CHLRE_01g022650v5 (Beta-ureidopropionase) in Chlamydomonas reinhardtii

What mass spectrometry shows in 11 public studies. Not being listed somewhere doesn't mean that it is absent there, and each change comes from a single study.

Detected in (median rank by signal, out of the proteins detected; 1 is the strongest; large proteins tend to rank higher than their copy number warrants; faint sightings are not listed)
• cultured cells — rank 1700 of 3100 (10 studies, middle half 1400 to 1900)

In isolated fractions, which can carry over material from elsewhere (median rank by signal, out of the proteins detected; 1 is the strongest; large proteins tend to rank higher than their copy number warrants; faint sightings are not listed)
• cultured cells, extracellular vesicles — rank 320 of 1400 (1 study)

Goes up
• very low CO2 (24 h) vs high CO2, in wild type [Chlamydomonas reinhardtii CC-4349 cells grown photoautotrophically]: 1.9x (n=6)